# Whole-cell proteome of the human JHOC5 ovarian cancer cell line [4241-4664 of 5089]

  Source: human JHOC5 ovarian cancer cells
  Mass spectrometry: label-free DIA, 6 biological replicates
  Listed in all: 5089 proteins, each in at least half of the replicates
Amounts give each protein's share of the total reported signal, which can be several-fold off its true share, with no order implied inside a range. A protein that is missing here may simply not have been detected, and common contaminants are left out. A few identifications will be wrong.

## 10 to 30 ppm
symbol	accession	description
ABL2	P42684	Tyrosine-protein kinase ABL2
AEBP2	Q6ZN18	Zinc finger protein AEBP2
AFG2B	Q9BVQ7	ATPase family gene 2 protein homolog B
AGO1	Q9UL18	Protein argonaute-1
AGO3/AGO2/AGO1	Q9H9G7	Protein argonaute-3
AKAP10	O43572	A-kinase anchor protein 10, mitochondrial
AKAP8	O43823	A-kinase anchor protein 8
AKAP8L	Q9ULX6	A-kinase anchor protein 8-like
AKR1C3	P42330	Aldo-keto reductase family 1 member C3
ALDH5A1	P51649	Succinate-semialdehyde dehydrogenase, mitochondrial
ALG1	Q9BT22	Chitobiosyldiphosphodolichol beta-mannosyltransferase
ALG3	Q92685	Dol-P-Man:Man(5)GlcNAc(2)-PP-Dol alpha-1,3-mannosyltransferase
ALKBH5	Q6P6C2	RNA demethylase ALKBH5
ANAPC10	Q9UM13	Anaphase-promoting complex subunit 10
ANKHD1	Q8IWZ3	Ankyrin repeat and KH domain-containing protein 1
ARHGEF17	Q96PE2	Rho guanine nucleotide exchange factor 17
ARHGEF5	Q12774	Rho guanine nucleotide exchange factor 5
ARIH2	O95376	E3 ubiquitin-protein ligase ARIH2
ARRB2	P32121	Beta-arrestin-2
ASAP1	Q9ULH1	Arf-GAP with SH3 domain, ANK repeat and PH domain-containing protein 1
ASCC1	Q8N9N2	Activating signal cointegrator 1 complex subunit 1
ASF1A	Q9Y294	Histone chaperone ASF1A
ATE1	O95260	Arginyl-tRNA--protein transferase 1
B4GAT1	O43505	Beta-1,4-glucuronyltransferase 1
BAZ2A	Q9UIF9	Bromodomain adjacent to zinc finger domain protein 2A
BET1	O15155	BET1 homolog
BMP2K	Q9NSY1	BMP-2-inducible protein kinase
BNIP3L	O60238	BCL2/adenovirus E1B 19 kDa protein-interacting protein 3-like
BPTF	Q12830	Nucleosome-remodeling factor subunit BPTF
BRD3	Q15059	Bromodomain-containing protein 3
C19orf12	Q9NSK7	Protein C19orf12
C2orf49	Q9BVC5	Ashwin
C8orf82	Q6P1X6	UPF0598 protein C8orf82
CCDC14	Q49A88	Coiled-coil domain-containing protein 14
CCDC86	Q9H6F5	Coiled-coil domain-containing protein 86
CD81	P60033	CD81 antigen
CDC42BPA	Q5VT25	Serine/threonine-protein kinase MRCK alpha
CDC42EP4	Q9H3Q1	Cdc42 effector protein 4
CDCA8	Q53HL2	Borealin
CEP170B	Q9Y4F5	Centrosomal protein of 170 kDa protein B
CFAP298	P57076	Cilia- and flagella-associated protein 298
CHAF1B	Q13112	Chromatin assembly factor 1 subunit B
CHD1	O14646	Chromodomain-helicase-DNA-binding protein 1
CHD8	Q9HCK8	Chromodomain-helicase-DNA-binding protein 8
CHD9/CHD7	Q3L8U1	Chromodomain-helicase-DNA-binding protein 9
COG3	Q96JB2	Conserved oligomeric Golgi complex subunit 3
COG5	Q9UP83	Conserved oligomeric Golgi complex subunit 5
COMMD9	Q9P000	COMM domain-containing protein 9
COQ5	Q5HYK3	2-methoxy-6-polyprenyl-1,4-benzoquinol methylase, mitochondrial
COQ6	Q9Y2Z9	Ubiquinone biosynthesis monooxygenase COQ6, mitochondrial
CPNE2	Q96FN4	Copine-2
CRTC2	Q53ET0	CREB-regulated transcription coactivator 2
CUX1	P39880	Homeobox protein cut-like 1
CYTH3	O43739	Cytohesin-3
DAG1	Q14118	Dystroglycan 1
DCAKD	Q8WVC6	Dephospho-CoA kinase domain-containing protein
DDX60	Q8IY21	Probable ATP-dependent RNA helicase DDX60
DGKA	P23743	Diacylglycerol kinase alpha
DHRS7B	Q6IAN0	Dehydrogenase/reductase SDR family member 7B
DHX40	Q8IX18	Probable ATP-dependent RNA helicase DHX40
DICER1	Q9UPY3	Endoribonuclease Dicer
DNAAF10	Q96MX6	Dynein axonemal assembly factor 10
DNAJB2	P25686	DnaJ homolog subfamily B member 2
DSCC1	Q9BVC3	Sister chromatid cohesion protein DCC1
DUS1L	Q6P1R4	tRNA-dihydrouridine(16/17) synthase [NAD(P)(+)]-like
DUS2	Q9NX74	tRNA-dihydrouridine(20) synthase [NAD(P)+]-like
EEFSEC	P57772	Selenocysteine-specific elongation factor
EIF2AK4	Q9P2K8	eIF-2-alpha kinase GCN2
EML2	O95834	Echinoderm microtubule-associated protein-like 2
ENDOD1	O94919	Endonuclease domain-containing 1 protein
ENG	P17813	Endoglin
EPB41	P11171	Protein 4.1
EPCAM	P16422	Epithelial cell adhesion molecule
ERCC2	P18074	General transcription and DNA repair factor IIH helicase subunit XPD
ESS2	Q96DF8	Splicing factor ESS-2 homolog
ETS1	P14921	Protein C-ets-1
FAM118B	Q9BPY3	Protein FAM118B
FAM120B	Q96EK7	Constitutive coactivator of peroxisome proliferator-activated receptor gamma
FNBP4	Q8N3X1	Formin-binding protein 4
FYCO1	Q9BQS8	FYVE and coiled-coil domain-containing protein 1
GALT	P07902	Galactose-1-phosphate uridylyltransferase
GCFC2	P16383	Intron Large complex component GCFC2
GLDC	P23378	Glycine dehydrogenase (decarboxylating), mitochondrial
GNPAT	O15228	Dihydroxyacetone phosphate acyltransferase
GPR39	O43194	G-protein coupled receptor 39
GPT2	Q8TD30	Alanine aminotransferase 2
GRK2	P25098	Beta-adrenergic receptor kinase 1
GXYLT1	Q4G148	Glucoside xylosyltransferase 1
HABP4	Q5JVS0	Intracellular hyaluronan-binding protein 4
HAUS2	Q9NVX0	HAUS augmin-like complex subunit 2
HAUS4	Q9H6D7	HAUS augmin-like complex subunit 4
HDAC7	Q8WUI4	Histone deacetylase 7
HEATR5A	Q86XA9	HEAT repeat-containing protein 5A
HJURP	Q8NCD3	Holliday junction recognition protein
HMGN1	P05114	Non-histone chromosomal protein HMG-14
HOOK2	Q96ED9	Protein Hook homolog 2
HPCAL1	P37235	Hippocalcin-like protein 1
HTRA2	O43464	Serine protease HTRA2, mitochondrial
IFITM3	Q01628	Interferon-induced transmembrane protein 3
IMPACT	Q9P2X3	Protein IMPACT
INPP5F	Q9Y2H2	Phosphatidylinositide phosphatase SAC2
INTS10	Q9NVR2	Integrator complex subunit 10
IPO11	Q9UI26	Importin-11
IPO13	O94829	Importin-13
IRAK1	P51617	Interleukin-1 receptor-associated kinase 1
ISCA1	Q9BUE6	Iron-sulfur cluster assembly 1 homolog, mitochondrial
ITGA6	P23229	Integrin alpha-6
KATNAL1	Q9BW62	Katanin p60 ATPase-containing subunit A-like 1
KGD4	P82909	Alpha-ketoglutarate dehydrogenase component 4
KHDRBS3	O75525	KH domain-containing, RNA-binding, signal transduction-associated protein 3
KIAA1143	Q96AT1	Uncharacterized protein KIAA1143
KIAA2013	Q8IYS2	Uncharacterized protein KIAA2013
KIF3A	Q9Y496	Kinesin-like protein KIF3A
KIFAP3	Q92845	Kinesin-associated protein 3
KLC4	Q9NSK0	Kinesin light chain 4
KLHDC4	Q8TBB5	Kelch domain-containing protein 4
KLHL14	Q9P2G3	Kelch-like protein 14
LARP7	Q4G0J3	La-related protein 7
LIMS3/LIMS4	P0CW19	LIM and senescent cell antigen-like-containing domain protein 3
LRCH1	Q9Y2L9	Leucine-rich repeat and calponin homology domain-containing protein 1
LRP10	Q7Z4F1	Low-density lipoprotein receptor-related protein 10
MAEA	Q7L5Y9	E3 ubiquitin-protein transferase MAEA
MAGEA6	P43360	Melanoma-associated antigen 6
MAN1A2	O60476	Mannosyl-oligosaccharide 1,2-alpha-mannosidase IB
MED1	Q15648	Mediator of RNA polymerase II transcription subunit 1
MED27	Q6P2C8	Mediator of RNA polymerase II transcription subunit 27
MEN1	O00255	Menin
METTL26	Q96S19	Methyltransferase-like 26
MGLL	Q99685	Monoglyceride lipase
MIOS	Q9NXC5	GATOR2 complex protein MIOS
MLST8	Q9BVC4	Target of rapamycin complex subunit LST8
MMADHC	Q9H3L0	Cobalamin trafficking protein CblD
MME	P08473	Neprilysin
MOCS3	O95396	Adenylyltransferase and sulfurtransferase MOCS3
MPV17L2	Q567V2	Mpv17-like protein 2
MSH3	P20585	DNA mismatch repair protein Msh3
MTF2	Q9Y483	Metal-response element-binding transcription factor 2
MTG2	Q9H4K7	Mitochondrial ribosome-associated GTPase 2
MTHFR	P42898	Methylenetetrahydrofolate reductase (NADPH)
MTM1	Q13496	Myotubularin
MTMR14	Q8NCE2	Phosphatidylinositol-3,5-bisphosphate 3-phosphatase MTMR14
MXRA7	P84157	Matrix-remodeling-associated protein 7
MYCBP2	O75592	E3 ubiquitin-protein ligase MYCBP2
MYO5A	Q9Y4I1	Unconventional myosin-Va
MYO5B	Q9ULV0	Unconventional myosin-Vb
NAA40	Q86UY6	N-alpha-acetyltransferase 40
NADSYN1	Q6IA69	Glutamine-dependent NAD(+) synthetase
NCALD	P61601	Neurocalcin-delta
NCAPG2	Q86XI2	Condensin-2 complex subunit G2
NDUFB6	O95139	NADH dehydrogenase [ubiquinone] 1 beta subcomplex subunit 6
NLRX1	Q86UT6	NLR family member X1
NMNAT1	Q9HAN9	Nicotinamide/nicotinic acid mononucleotide adenylyltransferase 1
NOP10	Q9NPE3	H/ACA ribonucleoprotein complex subunit 3
NRM	Q8IXM6	Nurim
NUB1	Q9Y5A7	NEDD8 ultimate buster 1
NUDT4	Q9NZJ9	Diphosphoinositol polyphosphate phosphohydrolase 2
NVL	O15381	Nuclear valosin-containing protein-like
OPHN1	O60890	Oligophrenin-1
ORC3	Q9UBD5	Origin recognition complex subunit 3
OXSM	Q9NWU1	3-oxoacyl-[acyl-carrier-protein] synthase, mitochondrial
PALS2	Q9NZW5	Protein PALS2
PANK2	Q9BZ23	Pantothenate kinase 2, mitochondrial
PARG	Q86W56	Poly(ADP-ribose) glycohydrolase
PARP9	Q8IXQ6	Protein mono-ADP-ribosyltransferase PARP9
PC	P11498	Pyruvate carboxylase, mitochondrial
PCIF1	Q9H4Z3	mRNA (2'-O-methyladenosine-N(6)-)-methyltransferase
PIP4K2B	P78356	Phosphatidylinositol 5-phosphate 4-kinase type-2 beta
PLAAT3	P53816	Phospholipase A and acyltransferase 3
PMS2	P54278	Mismatch repair endonuclease PMS2
POLE	Q07864	DNA polymerase epsilon catalytic subunit A
PRKAR1B	P31321	cAMP-dependent protein kinase type I-beta regulatory subunit
PRKD2	Q9BZL6	Serine/threonine-protein kinase D2
PRMT7	Q9NVM4	Protein arginine N-methyltransferase 7
PSMG4	Q5JS54	Proteasome assembly chaperone 4
PTDSS2	Q9BVG9	Phosphatidylserine synthase 2
PUM2	Q8TB72	Pumilio homolog 2
RAB24	Q969Q5	Ras-related protein Rab-24
RABEP2	Q9H5N1	Rab GTPase-binding effector protein 2
RAD51AP1	Q96B01	RAD51-associated protein 1
RAD51C	O43502	DNA repair protein RAD51 homolog 3
RAMAC	Q9BTL3	RNA guanine-N7 methyltransferase activating subunit
RANBP6	O60518	Ran-binding protein 6
RASA2	Q15283	Ras GTPase-activating protein 2
RBM6	P78332	RNA-binding protein 6
REXO4	Q9GZR2	RNA exonuclease 4
RFC1	P35251	Replication factor C subunit 1
RIOK3	O14730	Serine/threonine-protein kinase RIO3
RMND1	Q9NWS8	Required for meiotic nuclear division protein 1 homolog
RNF2	Q99496	E3 ubiquitin-protein ligase RING2
RNF7	Q9UBF6	RING-box protein 2
RPP38	P78345	Ribonuclease P protein subunit p38
RPUSD2	Q8IZ73	Pseudouridylate synthase RPUSD2
RRN3	Q9NYV6	RNA polymerase I-specific transcription initiation factor RRN3
RRP7A	Q9Y3A4	Ribosomal RNA-processing protein 7 homolog A
RWDD1	Q9H446	RWD domain-containing protein 1
SAP30	O75446	Histone deacetylase complex subunit SAP30
SCARB1	Q8WTV0	Scavenger receptor class B member 1
SDSL	Q96GA7	Serine dehydratase-like
SEC61G	P60059	Protein transport protein Sec61 subunit gamma
SELENOM	Q8WWX9	Selenoprotein M
SETD1A	O15047	Histone-lysine N-methyltransferase SETD1A
SETD7	Q8WTS6	Histone-lysine N-methyltransferase SETD7
SFSWAP	Q12872	Splicing factor, suppressor of white-apricot homolog
SGPP1	Q9BX95	Sphingosine-1-phosphate phosphatase 1
SH2D4A	Q9H788	SH2 domain-containing protein 4A
SHPK	Q9UHJ6	Sedoheptulokinase
SLC30A9	Q6PML9	Proton-coupled zinc antiporter SLC30A9, mitochondrial
SLC34A2	O95436	Sodium-dependent phosphate transport protein 2B
SLC35E1	Q96K37	Solute carrier family 35 member E1
SMIM20	Q8N5G0	Small integral membrane protein 20
SNUPN	O95149	Snurportin-1
SNX16	P57768	Sorting nexin-16
SORL1	Q92673	Sortilin-related receptor
STARD10	Q9Y365	START domain-containing protein 10
STARD3NL	O95772	STARD3 N-terminal-like protein
STX16	O14662	Syntaxin-16
SUGP1	Q8IWZ8	SURP and G-patch domain-containing protein 1
SUZ12	Q15022	Polycomb protein SUZ12
TAF2	Q6P1X5	Transcription initiation factor TFIID subunit 2
TAF4	O00268	Transcription initiation factor TFIID subunit 4
TAF9	Q16594	Transcription initiation factor TFIID subunit 9
TANC1	Q9C0D5	Protein TANC1
TBC1D24	Q9ULP9	TBC1 domain family member 24
TBC1D2B	Q9UPU7	TBC1 domain family member 2B
TCAF1	Q9Y4C2	TRPM8 channel-associated factor 1
TIMMDC1	Q9NPL8	Complex I assembly factor TIMMDC1, mitochondrial
TMEM245	Q9H330	Transmembrane protein 245
TMLHE	Q9NVH6	Trimethyllysine dioxygenase, mitochondrial
TMT1B	Q6UX53	Thiol S-methyltransferase TMT1B
TNS3	Q68CZ2	Tensin-3
TOM1	O60784	Target of Myb1 membrane trafficking protein
TOM1L2	Q6ZVM7	TOM1-like protein 2
TOMM20	Q15388	Mitochondrial import receptor subunit TOM20 homolog
TRAF1	Q13077	TNF receptor-associated factor 1
TRAFD1	O14545	TRAF-type zinc finger domain-containing protein 1
TRIM26	Q12899	Tripartite motif-containing protein 26
TSC22D2	O75157	TSC22 domain family protein 2
UBASH3A	P57075	Ubiquitin-associated and SH3 domain-containing protein A
UBL7	Q96S82	Ubiquitin-like protein 7
UBQLN4	Q9NRR5	Ubiquilin-4
UBR1	Q8IWV7	E3 ubiquitin-protein ligase UBR1
UHRF1	Q96T88	E3 ubiquitin-protein ligase UHRF1
UNG	P13051	Uracil-DNA glycosylase
UPF3B	Q9BZI7	Regulator of nonsense transcripts 3B
URB1	O60287	Nucleolar pre-ribosomal-associated protein 1
UTP11	Q9Y3A2	Probable U3 small nucleolar RNA-associated protein 11
VPS13A	Q96RL7	Intermembrane lipid transfer protein VPS13A
VPS26B	Q4G0F5	Vacuolar protein sorting-associated protein 26B
VPS33B	Q9H267	Vacuolar protein sorting-associated protein 33B
VTI1B	Q9UEU0	Vesicle transport through interaction with t-SNAREs homolog 1B
WASHC3	Q9Y3C0	WASH complex subunit 3
WDR48	Q8TAF3	WD repeat-containing protein 48
WDR54	Q9H977	WD repeat-containing protein 54
ZC3H7A	Q8IWR0	Zinc finger CCCH domain-containing protein 7A
ZFYVE16	Q7Z3T8	Zinc finger FYVE domain-containing protein 16
ZHX2	Q9Y6X8	Zinc fingers and homeoboxes protein 2
ZMYM2	Q9UBW7	Zinc finger MYM-type protein 2
ZNF148	Q9UQR1	Zinc finger protein 148
ZNF24	P17028	Zinc finger protein 24
ZNF346	Q9UL40	Zinc finger protein 346

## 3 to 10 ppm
symbol	accession	protein
AAR2	Q9Y312	Protein AAR2 homolog
ACTR10	Q9NZ32	Actin-related protein 10
AGFG2	O95081	Arf-GAP domain and FG repeat-containing protein 2
AJUBA	Q96IF1	LIM domain-containing protein ajuba
ALDH1A1	P00352	Aldehyde dehydrogenase 1A1
ALG6	Q9Y672	Dolichyl pyrophosphate Man9GlcNAc2 alpha-1,3-glucosyltransferase
ANKS1A	Q92625	Ankyrin repeat and SAM domain-containing protein 1A
APLP2	Q06481	Amyloid beta precursor like protein 2
ATG13	O75143	Autophagy-related protein 13
AURKB	Q96GD4	Aurora kinase B
BAG4	O95429	BAG family molecular chaperone regulator 4
BDH1	Q02338	D-beta-hydroxybutyrate dehydrogenase, mitochondrial
BPHL	Q86WA6	Serine hydrolase BPHL
BRD1	O95696	Bromodomain-containing protein 1
BRD8	Q9H0E9	Bromodomain-containing protein 8
C17orf75	Q9HAS0	Protein Njmu-R1
C1orf198	Q9H425	Uncharacterized protein C1orf198
C2CD5	Q86YS7	C2 domain-containing protein 5
CD276	Q5ZPR3	CD276 antigen
CD99L2	Q8TCZ2	CD99 antigen-like protein 2
CDCA5	Q96FF9	Sororin
CEP250	Q9BV73	Centrosome-associated protein CEP250
CHEK1	O14757	Serine/threonine-protein kinase Chk1
CHTF18	Q8WVB6	Chromosome transmission fidelity protein 18 homolog
CKAP2	Q8WWK9	Cytoskeleton-associated protein 2
CMC2	Q9NRP2	COX assembly mitochondrial protein 2 homolog
CNOT7	Q9UIV1	CCR4-NOT transcription complex subunit 7
COL4A1	P02462	Collagen alpha-1(IV) chain
COX11	Q9Y6N1	Cytochrome c oxidase assembly protein COX11, mitochondrial
CRBN	Q96SW2	Protein cereblon
CUL7	Q14999	Cullin-7
CYP20A1	Q6UW02	Cytochrome P450 20A1
DCAF6	Q58WW2	DDB1- and CUL4-associated factor 6
DENND10	Q8TCE6	DENN domain-containing protein 10
DNAH8	Q96JB1	Dynein axonemal heavy chain 8
DNAJC17	Q9NVM6	DnaJ homolog subfamily C member 17
DNAJC21	Q5F1R6	DnaJ homolog subfamily C member 21
DNAJC5	Q9H3Z4	DnaJ homolog subfamily C member 5
DOP1B	Q9Y3R5	Protein DOP1B
DUS3L	Q96G46	tRNA-dihydrouridine(47) synthase [NAD(P)(+)]-like
DVL3	Q92997	Segment polarity protein dishevelled homolog DVL-3
ECSIT	Q9BQ95	Evolutionarily conserved signaling intermediate in Toll pathway, mitochondrial
EDEM3	Q9BZQ6	ER degradation-enhancing alpha-mannosidase-like protein 3
ELOA	Q14241	Elongin-A
EPB41L5	Q9HCM4	Band 4.1-like protein 5
EYA3	Q99504	Protein phosphatase EYA3
FAM83D	Q9H4H8	Protein FAM83D
FKBP15	Q5T1M5	FK506-binding protein 15
FNDC3A	Q9Y2H6	Fibronectin type-III domain-containing protein 3A
FRA10AC1	Q70Z53	Protein FRA10AC1
FRMD8	Q9BZ67	FERM domain-containing protein 8
GGACT	Q9BVM4	Gamma-glutamylaminecyclotransferase
GID8	Q9NWU2	Glucose-induced degradation protein 8 homolog
GIT2	Q14161	ARF GTPase-activating protein GIT2
GPALPP1	Q8IXQ4	GPALPP motifs-containing protein 1
GPD1L	Q8N335	Glycerol-3-phosphate dehydrogenase 1-like protein
GPRIN3	Q6ZVF9	G protein-regulated inducer of neurite outgrowth 3
GRAMD1A	Q96CP6	Protein Aster-A
GTPBP10	A4D1E9	GTP-binding protein 10
HEATR5B	Q9P2D3	HEAT repeat-containing protein 5B
HERC5	Q9UII4	E3 ISG15--protein ligase HERC5
HIRIP3	Q9BW71	HIRA-interacting protein 3
HMBS	P08397	Porphobilinogen deaminase
HOGA1	Q86XE5	4-hydroxy-2-oxoglutarate aldolase, mitochondrial
HOMER3	Q9NSC5	Homer protein homolog 3
HSPA12A	O43301	Heat shock 70 kDa protein 12A
IFT22	Q9H7X7	Intraflagellar transport protein 22 homolog
IGSF8	Q969P0	Immunoglobulin superfamily member 8
INTS2	Q9H0H0	Integrator complex subunit 2
INTS4	Q96HW7	Integrator complex subunit 4
JUN	P05412	Transcription factor Jun
KAT7	O95251	Histone acetyltransferase KAT7
KDELR1	P24390	ER lumen protein-retaining receptor 1
KDM2B	Q8NHM5	Lysine-specific demethylase 2B
KIN	O60870	DNA/RNA-binding protein KIN17
KLHL13	Q9P2N7	Kelch-like protein 13
LAMA2	P24043	Laminin subunit alpha-2
MAP3K9	P80192	Mitogen-activated protein kinase kinase kinase 9
MECR	Q9BV79	Enoyl-[acyl-carrier-protein] reductase, mitochondrial
MFSD10	Q14728	Major facilitator superfamily domain-containing protein 10
MICALL2	Q8IY33	MICAL-like protein 2
MICU2	Q8IYU8	Calcium uptake protein 2, mitochondrial
MORC3	Q14149	MORC family CW-type zinc finger protein 3
MPHOSPH10	O00566	U3 small nucleolar ribonucleoprotein protein MPP10
MTFR1	Q15390	Mitochondrial fission regulator 1
MTG1	Q9BT17	Mitochondrial ribosome-associated GTPase 1
NAF1	Q96HR8	H/ACA ribonucleoprotein complex non-core subunit NAF1
NFKBIB	Q15653	NF-kappa-B inhibitor beta
NSMCE3	Q96MG7	Non-structural maintenance of chromosomes element 3 homolog
NUCKS1	Q9H1E3	Nuclear ubiquitous casein and cyclin-dependent kinase substrate 1
ORC2	Q13416	Origin recognition complex subunit 2
ORC4	O43929	Origin recognition complex subunit 4
PARP10	Q53GL7	Protein mono-ADP-ribosyltransferase PARP10
PDK1	Q15118	[Pyruvate dehydrogenase (acetyl-transferring)] kinase isozyme 1, mitochondrial
PDZK1	Q5T2W1	Na(+)/H(+) exchange regulatory cofactor NHE-RF3
PHIP	Q8WWQ0	PH-interacting protein
PLCD3	Q8N3E9	1-phosphatidylinositol 4,5-bisphosphate phosphodiesterase delta-3
PLEKHA1	Q9HB21	Pleckstrin homology domain-containing family A member 1
PLOD2	O00469	Procollagen-lysine,2-oxoglutarate 5-dioxygenase 2
PNISR	Q8TF01	Arginine/serine-rich protein PNISR
POGLUT1	Q8NBL1	Protein O-glucosyltransferase 1
POM121C	A8CG34	Nuclear envelope pore membrane protein POM 121C
PPFIA4/PPFIA1	O75335	Liprin-alpha-4
PPHLN1	Q8NEY8	Periphilin-1
PPP3R1	P63098	Calcineurin subunit B type 1
PRKAB1	Q9Y478	5'-AMP-activated protein kinase subunit beta-1
PRKACB	P22694	cAMP-dependent protein kinase catalytic subunit beta
PRORP	O15091	Mitochondrial ribonuclease P catalytic subunit
PTPN13	Q12923	Tyrosine-protein phosphatase non-receptor type 13
PTTG1/PTTG2	O95997	Securin
PYGO2	Q9BRQ0	Pygopus homolog 2
RASAL2	Q9UJF2	Ras GTPase-activating protein nGAP
RBM19	Q9Y4C8	Probable RNA-binding protein 19
RELCH	Q9P260	RAB11-binding protein RELCH
RNASEH2B	Q5TBB1	Ribonuclease H2 subunit B
RNF220	Q5VTB9	E3 ubiquitin-protein ligase RNF220
RPP40	O75818	Ribonuclease P protein subunit p40
RSPRY1	Q96DX4	RING finger and SPRY domain-containing protein 1
RYBP	Q8N488	RING1 and YY1-binding protein
SAMD4B	Q5PRF9	Protein Smaug homolog 2
SCML2	Q9UQR0	Sex comb on midleg-like protein 2
SHROOM3	Q8TF72	Protein Shroom3
SLC25A19	Q9HC21	Mitochondrial thiamine pyrophosphate carrier
SLC38A2	Q96QD8	Sodium-coupled neutral amino acid symporter 2
SLC39A6	Q13433	Zinc transporter ZIP6
SLU7	O95391	Pre-mRNA-splicing factor SLU7
SMARCC1	Q92922	SWI/SNF complex subunit SMARCC1
SPDL1	Q96EA4	Protein Spindly
SRBD1	Q8N5C6	S1 RNA-binding domain-containing protein 1
STOM	P27105	Stomatin
STX10	O60499	Syntaxin-10
SURF6	O75683	Surfeit locus protein 6
SYNJ2	O15056	Synaptojanin-2
TANC2	Q9HCD6	Protein TANC2
TBC1D10B	Q4KMP7	TBC1 domain family member 10B
TBPL1	P62380	TATA box-binding protein-like 1
TCIRG1	Q13488	V-type proton ATPase 116 kDa subunit a 3
TDRD7	Q8NHU6	Tudor domain-containing protein 7
TMBIM1	Q969X1	Protein lifeguard 3
TMEM259	Q4ZIN3	Membralin
TRIO	O75962	Triple functional domain protein
TRIT1	Q9H3H1	tRNA dimethylallyltransferase
TSEN2	Q8NCE0	tRNA-splicing endonuclease subunit Sen2
TSSC4	Q9Y5U2	U5 small nuclear ribonucleoprotein TSSC4
TSTD1	Q8NFU3	Thiosulfate:glutathione sulfurtransferase
TTC38	Q5R3I4	Tetratricopeptide repeat protein 38
UBIAD1	Q9Y5Z9	UbiA prenyltransferase domain-containing protein 1
UCKL1	Q9NWZ5	Uridine-cytidine kinase-like 1
UPF2	Q9HAU5	Regulator of nonsense transcripts 2
USP32	Q8NFA0	Ubiquitin carboxyl-terminal hydrolase 32
USP46	P62068	Ubiquitin carboxyl-terminal hydrolase 46
UXT	Q9UBK9	Protein UXT
VIPAS39	Q9H9C1	Spermatogenesis-defective protein 39 homolog
VPS26C	O14972	Vacuolar protein sorting-associated protein 26C
VPS37B	Q9H9H4	Vacuolar protein sorting-associated protein 37B
WDR41	Q9HAD4	WD repeat-containing protein 41
WDR91	A4D1P6	WD repeat-containing protein 91
WIZ	O95785	Protein Wiz
ZBTB8OS	Q8IWT0	Protein archease
ZC3H13	Q5T200	Zinc finger CCCH domain-containing protein 13
ZFAND1	Q8TCF1	AN1-type zinc finger protein 1
ZFP91	Q96JP5	E3 ubiquitin-protein ligase ZFP91
ZMYM4	Q5VZL5	Zinc finger MYM-type protein 4
ZNF217	O75362	Zinc finger protein 217